Lipids and other hydrophobic small molecules in human cerebrospinal fluid from healthy adult volunteers

Cerebrospinal fluid from healthy adult control volunteers in a study of post-infectious ME/CFS was extracted with methanol. The extract was analysed by reversed-phase LC-MS in positive-ion mode, using conditions tuned for hydrophobic compounds. This method mainly captures phospholipids, sphingomyelins, sterols and fat-soluble vitamins.

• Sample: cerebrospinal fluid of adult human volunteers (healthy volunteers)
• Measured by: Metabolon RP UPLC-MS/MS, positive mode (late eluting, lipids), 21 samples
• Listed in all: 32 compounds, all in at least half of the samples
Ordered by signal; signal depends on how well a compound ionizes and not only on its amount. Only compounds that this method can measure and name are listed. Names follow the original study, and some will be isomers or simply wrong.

1. PC 16:0/18:1
2. PC 16:0/16:0
3. SM 18:1;O2/18:0
4. PC 18:0/18:1
5. SM 34:1;O2
6. PC 18:0/20:4
7. PC 16:0/18:2
8. Cholesterol
9. SM 18:1;O2/24:1 or SM 18:2;O2/24:0 (tentative)
10. PC 16:0/20:4
11. alpha-Tocopherol
12. PC 16:0/16:1 (tentative)
13. SM 42:3;O2 (tentative)
14. PC P-16:0/18:1 (tentative)
15. SM 18:1;O2/18:1 or SM 18:2;O2/18:0
16. SM 38:1;O2 (tentative)
17. PE 18:0/22:6 (tentative)
18. PC 16:0/18:0
19. PC 16:0/22:6
20. SM 18:1;O2/22:1 or SM 18:2;O2/22:0 or SM 16:1;O2/24:1 (tentative)
21. PC 14:0/16:0
22. PE P-18:0/20:4 (tentative)
23. LPC 16:0
24. PC 18:0/22:6
25. LPC 18:1
26. PE 18:0/20:4
27. Bilirubin
28. SM 18:2;O2/16:0 or SM 18:1;O2/16:1 (tentative)
29. SM 18:1;O2/14:0 or SM 16:1;O2/16:0 (tentative)
30. SM 38:2;O2 (tentative)
31. SM 18:0;O2/16:0 (tentative)
32. CAR 8:0

Phosphatidylcholines dominate, led by PC 16:0/18:1, with sphingomyelins next. This fits the small lipoprotein particles that carry lipids in cerebrospinal fluid. alpha-Tocopherol comes from the diet.